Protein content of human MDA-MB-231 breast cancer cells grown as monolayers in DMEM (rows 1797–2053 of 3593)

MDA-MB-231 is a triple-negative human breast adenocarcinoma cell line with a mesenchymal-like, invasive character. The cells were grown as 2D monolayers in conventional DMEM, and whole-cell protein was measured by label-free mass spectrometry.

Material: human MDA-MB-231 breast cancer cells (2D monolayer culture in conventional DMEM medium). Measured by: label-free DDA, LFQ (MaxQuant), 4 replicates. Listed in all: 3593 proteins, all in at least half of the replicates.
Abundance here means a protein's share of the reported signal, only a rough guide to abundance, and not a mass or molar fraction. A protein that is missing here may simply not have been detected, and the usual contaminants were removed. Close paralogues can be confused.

rank	gene	protein_name	share (ppm)
1797	IFI35	Interferon-induced 35 kDa protein	56
1798	PYCARD	Apoptosis-associated speck-like protein containing a CARD	56
1799	BCL2L1	Bcl-2-like protein 1	56
1800	FAHD1	Oxaloacetate tautomerase FAHD1, mitochondrial	56
1801	ACIN1	Apoptotic chromatin condensation inducer in the nucleus	56
1802	KCNN4	Intermediate conductance calcium-activated potassium channel protein 4	56
1803	COL6A1	Collagen alpha-1(VI) chain	56
1804	MPRIP	Myosin phosphatase Rho-interacting protein	56
1805	PNPO	Pyridoxine-5'-phosphate oxidase	56
1806	EIF3J	Eukaryotic translation initiation factor 3 subunit J	55
1807	GFUS	GDP-L-fucose synthase	55
1808	PYCR2	Pyrroline-5-carboxylate reductase 2	55
1809	CLINT1	Clathrin interactor 1	55
1810	SNX6	Sorting nexin-6	55
1811	RUFY1	RUN and FYVE domain-containing protein 1	55
1812	CELF1	CUGBP Elav-like family member 1	55
1813	GAMT	Guanidinoacetate N-methyltransferase	55
1814	HS1BP3	HCLS1-binding protein 3	55
1815	ZPR1	Zinc finger protein ZPR1	55
1816	ACBD3	Golgi resident protein GCP60	55
1817	KYAT3	Kynurenine--oxoglutarate transaminase 3	55
1818	RELA	Transcription factor p65	55
1819	STAM2	Signal transducing adapter molecule 2	55
1820	AP3M1	AP-3 complex subunit mu-1	55
1821	ITM2B	Integral membrane protein 2B	55
1822	CCDC124	Coiled-coil domain-containing protein 124	55
1823	DHRS7	Dehydrogenase/reductase SDR family member 7	54
1824	SH3GL1	Endophilin-A2	54
1825	LUZP1	Leucine zipper protein 1	54
1826	GNE	Bifunctional UDP-N-acetylglucosamine 2-epimerase/N-acetylmannosamine kinase	54
1827	SCD	Stearoyl-CoA desaturase	54
1828	GIPC1	PDZ domain-containing protein GIPC1	54
1829	YARS2	Tyrosine--tRNA ligase, mitochondrial	54
1830	YKT6	Synaptobrevin homolog YKT6	54
1831	ACACA	Acetyl-CoA carboxylase 1	54
1832	ARFGEF2	Brefeldin A-inhibited guanine nucleotide-exchange protein 2	54
1833	NXN	Nucleoredoxin	54
1834	RAB13	Ras-related protein Rab-13	54
1835	Flot2	Flotillin-2	54
1836	PURB	Transcriptional regulator protein Pur-beta	54
1837	NMES1	Normal mucosa of esophagus-specific gene 1 protein	54
1838	CRTAP	Cartilage-associated protein	54
1839	SYAP1	Synapse-associated protein 1	54
1840	TBCD	Tubulin-specific chaperone D	53
1841	CLNS1A	Methylosome subunit pICln	53
1842	SYMPK	Symplekin	53
1843	SEC23B	Protein transport protein Sec23B	53
1844	PRPF31	U4/U6 small nuclear ribonucleoprotein Prp31	53
1845	SNRNP40	U5 small nuclear ribonucleoprotein 40 kDa protein	53
1846	HNRNPLL	Heterogeneous nuclear ribonucleoprotein L-like	53
1847	CCDC6	Coiled-coil domain-containing protein 6	53
1848	PGM2L1	Glucose 1,6-bisphosphate synthase	53
1849	COLGALT1	Procollagen galactosyltransferase 1	53
1850	SEPHS1	Selenide, water dikinase 1	53
1851	ALPP/ALPG	Alkaline phosphatase, placental type	53
1852	AXL	Tyrosine-protein kinase receptor UFO	53
1853	STX12	Syntaxin-12	52
1854	DPM1	Dolichol-phosphate mannosyltransferase subunit 1	52
1855	NHP2	H/ACA ribonucleoprotein complex subunit 2	52
1856	ARHGEF1	Rho guanine nucleotide exchange factor 1	52
1857	NEK7	Serine/threonine-protein kinase Nek7	52
1858	MESD	LRP chaperone MESD	52
1859	HYI	Putative hydroxypyruvate isomerase	52
1860	ARHGEF7	Rho guanine nucleotide exchange factor 7	52
1861	GNA13	Guanine nucleotide-binding protein subunit alpha-13	52
1862	PPT1	Palmitoyl-protein thioesterase 1	52
1863	CMAS	N-acylneuraminate cytidylyltransferase	52
1864	HGS	Hepatocyte growth factor-regulated tyrosine kinase substrate	52
1865	BAIAP2	BAR/IMD domain-containing adapter protein 2	51
1866	MEMO1	Protein MEMO1	51
1867	DNPH1	5-hydroxymethyl-dUMP N-hydrolase	51
1868	IDH2	Isocitrate dehydrogenase [NADP], mitochondrial	51
1869	NUP205	Nuclear pore complex protein Nup205	51
1870	POLR2H	DNA-directed RNA polymerases I, II, and III subunit RPABC3	51
1871	EXOSC7	Exosome complex component RRP42	51
1872	AK3	GTP:AMP phosphotransferase AK3, mitochondrial	51
1873	EIF2A	Eukaryotic translation initiation factor 2A	51
1874	TUBG1/TUBG2	Tubulin gamma-1 chain	51
1875	IAH1	Isoamyl acetate-hydrolyzing esterase 1 homolog	51
1876	SRP19	Signal recognition particle 19 kDa protein	51
1877	DAP3	Small ribosomal subunit protein mS29	51
1878	CLIC6	Chloride intracellular channel protein 6	51
1879	LZIC	Protein LZIC	51
1880	PLCB3	1-phosphatidylinositol 4,5-bisphosphate phosphodiesterase beta-3	51
1881	UBXN4	UBX domain-containing protein 4	51
1882	Grb2	Growth factor receptor-bound protein 2	51
1883	GNB4	Guanine nucleotide-binding protein subunit beta-4	51
1884	MYG1	MYG1 exonuclease	51
1885	NOP2	28S rRNA (cytosine(4447)-C(5))-methyltransferase	50
1886	RAVER1	Ribonucleoprotein PTB-binding 1	50
1887	ZNF207	BUB3-interacting and GLEBS motif-containing protein ZNF207	50
1888	WDR5	WD repeat-containing protein 5	50
1889	CHTOP	Chromatin target of PRMT1 protein	50
1890	ZNF622	Cytoplasmic 60S subunit biogenesis factor ZNF622	50
1891	APAF1	Apoptotic protease-activating factor 1	50
1892	PDE12	2',5'-phosphodiesterase 12	50
1893	YAP1	Transcriptional coactivator YAP1	50
1894	LIPA	Lysosomal acid lipase/cholesteryl ester hydrolase	50
1895	CASP6	Caspase-6	50
1896	HERC4	Probable E3 ubiquitin-protein ligase HERC4	50
1897	PCYT1A/PCYT1B	Choline-phosphate cytidylyltransferase A	50
1898	TXLNA	Alpha-taxilin	50
1899	Hs2st1	Heparan sulfate 2-O-sulfotransferase 1	50
1900	RAB32	Ras-related protein Rab-32	50
1901	PPP6R3	Serine/threonine-protein phosphatase 6 regulatory subunit 3	50
1902	MCM5	DNA replication licensing factor MCM5	50
1903	MYCBP	c-Myc-binding protein	49
1904	SRPRB	Signal recognition particle receptor subunit beta	49
1905	STX7	Syntaxin-7	49
1906	MAN2A1	Alpha-mannosidase 2	49
1907	DEGS1	Sphingolipid delta(4)-desaturase DES1	49
1908	UACA	Uveal autoantigen with coiled-coil domains and ankyrin repeats	49
1909	ATP2B4	Plasma membrane calcium-transporting ATPase 4	49
1910	GOLPH3	Golgi phosphoprotein 3	49
1911	PUM3	Pumilio homolog 3	49
1912	PRPF4	U4/U6 small nuclear ribonucleoprotein Prp4	49
1913	DCTD	Deoxycytidylate deaminase	49
1914	ETHE1	Persulfide dioxygenase ETHE1, mitochondrial	49
1915	WASF2	Actin-binding protein WASF2	49
1916	ADI1	Acireductone dioxygenase	49
1917	POLR1C	DNA-directed RNA polymerases I and III subunit RPAC1	49
1918	RASA1	Ras GTPase-activating protein 1	49
1919	RANBP2	E3 SUMO-protein ligase RanBP2	49
1920	LARP4B	La-related protein 4B	48
1921	UFL1	E3 UFM1-protein ligase 1	48
1922	NUP85	Nuclear pore complex protein Nup85	48
1923	RBM25	RNA-binding protein 25	48
1924	RAD23A	UV excision repair protein RAD23 homolog A	48
1925	HLA-C	HLA class I histocompatibility antigen, C alpha chain	48
1926	SH3GLB2	Endophilin-B2	48
1927	ROCK2	Rho-associated protein kinase 2	48
1928	CYB5A	Cytochrome b5	48
1929	SEC23IP	SEC23-interacting protein	48
1930	Ctbp2	C-terminal-binding protein 2	48
1931	TCERG1	Transcription elongation regulator 1	47
1932	DCPS	m7GpppX diphosphatase	47
1933	TST	Thiosulfate sulfurtransferase	47
1934	GLG1	Golgi apparatus protein 1	47
1935	RPS6KA3	Ribosomal protein S6 kinase alpha-3	47
1936	UQCRQ	Cytochrome b-c1 complex subunit 8	47
1937	HSPBP1	Hsp70-binding protein 1	47
1938	ACOT8	Acyl-coenzyme A thioesterase 8	47
1939	LSM7	U6 snRNA-associated Sm-like protein LSm7	47
1940	AASDHPPT	L-aminoadipate-semialdehyde dehydrogenase-phosphopantetheinyl transferase	47
1941	UBR4	E3 ubiquitin-protein ligase UBR4	47
1942	PSMF1	Proteasome inhibitor PI31 subunit	47
1943	LSM12	Protein LSM12	47
1944	CD58	Lymphocyte function-associated antigen 3	47
1945	IKBKG	NF-kappa-B essential modulator	47
1946	GMPPB	Mannose-1-phosphate guanylyltransferase catalytic subunit beta	47
1947	NQO2	Ribosyldihydronicotinamide dehydrogenase [quinone]	47
1948	TPBG	Trophoblast glycoprotein	47
1949	ABR	Active breakpoint cluster region-related protein	47
1950	PSPH	Phosphoserine phosphatase	47
1951	FAM98B	Protein FAM98B	47
1952	CASP3	Caspase-3	47
1953	ZW10	Centromere/kinetochore protein zw10 homolog	47
1954	OPTN	Optineurin	47
1955	SCAMP1	Secretory carrier-associated membrane protein 1	47
1956	SLC29A1	Equilibrative nucleoside transporter 1	47
1957	TOR1A	Torsin-1A	47
1958	MPST	3-mercaptopyruvate sulfurtransferase	46
1959	HEBP2	Heme-binding protein 2	46
1960	PES1	Pescadillo homolog	46
1961	OSBPL8	Oxysterol-binding protein-related protein 8	46
1962	PRPF6	Pre-mRNA-processing factor 6	46
1963	ITGB5	Integrin beta-5	46
1964	UBLCP1	Ubiquitin-like domain-containing CTD phosphatase 1	46
1965	EIF2B3	Translation initiation factor eIF2B subunit gamma	46
1966	MTX2	Metaxin-2	46
1967	EIF2B5	Translation initiation factor eIF2B subunit epsilon	46
1968	GALM	Galactose mutarotase	46
1969	ABCF3	ATP-binding cassette sub-family F member 3	46
1970	PPIH	Peptidyl-prolyl cis-trans isomerase H	46
1971	SNRPB2	U2 small nuclear ribonucleoprotein B''	46
1972	DNMT1	DNA (cytosine-5)-methyltransferase 1	46
1973	HDAC6	Protein deacetylase HDAC6	46
1974	BAG3	BAG family molecular chaperone regulator 3	46
1975	GLB1	Beta-galactosidase	46
1976	NAE1	NEDD8-activating enzyme E1 regulatory subunit	46
1977	NRDC	Nardilysin	45
1978	KCMF1	E3 ubiquitin-protein ligase KCMF1	45
1979	GCA	Grancalcin	45
1980	NDUFA8	NADH dehydrogenase [ubiquinone] 1 alpha subcomplex subunit 8	45
1981	TYMS	Thymidylate synthase	45
1982	FXR2	RNA-binding protein FXR2	45
1983	EXOC2	Exocyst complex component 2	45
1984	CTSL	Procathepsin L	45
1985	RNF214	RING finger protein 214	45
1986	GGCT	Gamma-glutamylcyclotransferase	45
1987	NAT10	RNA cytidine acetyltransferase	45
1988	ENSA	Alpha-endosulfine	45
1989	TMEM106B	Transmembrane protein 106B	45
1990	SLC30A7	Zinc transporter 7	45
1991	DAG1	Dystroglycan 1	45
1992	TBCE	Tubulin-specific chaperone E	45
1993	PRPSAP1	Phosphoribosyl pyrophosphate synthase-associated protein 1	45
1994	TTC9C	Tetratricopeptide repeat protein 9C	45
1995	AP3S1	AP-3 complex subunit sigma-1	45
1996	MSH6	DNA mismatch repair protein Msh6	45
1997	PSAT1	Phosphoserine aminotransferase	45
1998	GMPPA	Mannose-1-phosphate guanylyltransferase regulatory subunit alpha	45
1999	EML4	Echinoderm microtubule-associated protein-like 4	45
2000	CCAR1	Cell division cycle and apoptosis regulator protein 1	45
2001	RFC3	Replication factor C subunit 3	45
2002	PRKAA1	5'-AMP-activated protein kinase catalytic subunit alpha-1	45
2003	SMARCA5	SWI/SNF-related matrix-associated actin-dependent regulator of chromatin subfamily A member 5	44
2004	NUP160	Nuclear pore complex protein Nup160	44
2005	PRPS2	Ribose-phosphate pyrophosphokinase 2	44
2006	EEA1	Early endosome antigen 1	44
2007	HTRA2	Serine protease HTRA2, mitochondrial	44
2008	ITGAV	Integrin alpha-V	44
2009	NEU1	Sialidase-1	44
2010	PTRHD1	Putative peptidyl-tRNA hydrolase PTRHD1	44
2011	ADD1	Alpha-adducin	44
2012	PPP3R1	Calcineurin subunit B type 1	44
2013	PARP4	Protein mono-ADP-ribosyltransferase PARP4	44
2014	HDGFL2	Hepatoma-derived growth factor-related protein 2	44
2015	LIMS1	LIM and senescent cell antigen-like-containing domain protein 1	44
2016	ARFIP1	Arfaptin-1	44
2017	KLC2	Kinesin light chain 2	44
2018	NAA25	N-alpha-acetyltransferase 25, NatB auxiliary subunit	44
2019	NUP43	Nucleoporin Nup43	44
2020	STK10	Serine/threonine-protein kinase 10	44
2021	TNKS1BP1	182 kDa tankyrase-1-binding protein	44
2022	DNAJC3	DnaJ homolog subfamily C member 3	44
2023	NUP153	Nuclear pore complex protein Nup153	44
2024	RAB8B	Ras-related protein Rab-8B	44
2025	DLG1	Disks large homolog 1	43
2026	ANKRD17	Ankyrin repeat domain-containing protein 17	43
2027	ZFR	Zinc finger RNA-binding protein	43
2028	SEC24D	Protein transport protein Sec24D	43
2029	WASHC2A/WASHC2C	WASH complex subunit 2A	43
2030	FNTA	Protein farnesyltransferase/geranylgeranyltransferase type-1 subunit alpha	43
2031	PTGES2	Prostaglandin E synthase 2	43
2032	PHYHD1	Phytanoyl-CoA dioxygenase domain-containing protein 1	43
2033	RIPK1	Receptor-interacting serine/threonine-protein kinase 1	43
2034	JUP	Junction plakoglobin	43
2035	FARSB	Phenylalanine--tRNA ligase beta subunit	43
2036	LRRC8A	Volume-regulated anion channel subunit LRRC8A	43
2037	NUP50	Nuclear pore complex protein Nup50	43
2038	UBQLN2	Ubiquilin-2	43
2039	ALAD	Delta-aminolevulinic acid dehydratase	43
2040	CDK11A/CDK11B	Cyclin-dependent kinase 11A	43
2041	CSTF3	Cleavage stimulation factor subunit 3	43
2042	CSTF1	Cleavage stimulation factor subunit 1	43
2043	NUBP2	Cytosolic Fe-S cluster assembly factor NUBP2	43
2044	MYL9	Myosin regulatory light polypeptide 9	43
2045	NDUFV2	NADH dehydrogenase [ubiquinone] flavoprotein 2, mitochondrial	43
2046	EMC1	ER membrane protein complex subunit 1	43
2047	BCAT1	Branched-chain-amino-acid aminotransferase, cytosolic	43
2048	ZFAND1	AN1-type zinc finger protein 1	42
2049	NDUFS2	NADH dehydrogenase [ubiquinone] iron-sulfur protein 2, mitochondrial	42
2050	PPP1R11	E3 ubiquitin-protein ligase PPP1R11	42
2051	SLC39A14	Metal cation symporter ZIP14	42
2052	SLC7A5	Large neutral amino acids transporter small subunit 1	42
2053	USP7	Ubiquitin carboxyl-terminal hydrolase 7	42